## bcas2, Pre-mRNA-splicing factor SPF27 in Danio rerio

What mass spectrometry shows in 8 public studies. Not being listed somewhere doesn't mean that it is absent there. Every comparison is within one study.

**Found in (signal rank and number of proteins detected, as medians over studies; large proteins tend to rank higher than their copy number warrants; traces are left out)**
* brain | no. 370 of 800 (1 study)
* retina | no. 480 of 1300 (1 study)
* liver | no. 1700 of 5200 (1 study)
* eye | no. 1500 of 2700 (1 study)
* larval trunk | no. 2400 of 5700 (1 study)
* embryo | no. 2800 of 5700 (2 studies, 1400 to 4200)
* larva | no. 3500 of 6000 (1 study)